== Os08g0424200 (Os08g0424200 protein) in Oryza sativa ==

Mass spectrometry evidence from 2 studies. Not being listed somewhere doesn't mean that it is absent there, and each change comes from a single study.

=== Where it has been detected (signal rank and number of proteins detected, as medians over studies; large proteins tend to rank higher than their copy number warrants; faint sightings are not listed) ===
seedling | rank 1500 of 4200 (1 study)
shoot (Oryza sativa with Rhizoctonia solani) | rank 2600 of 4300 (1 study)
shoot | rank 2800 of 4300 (1 study)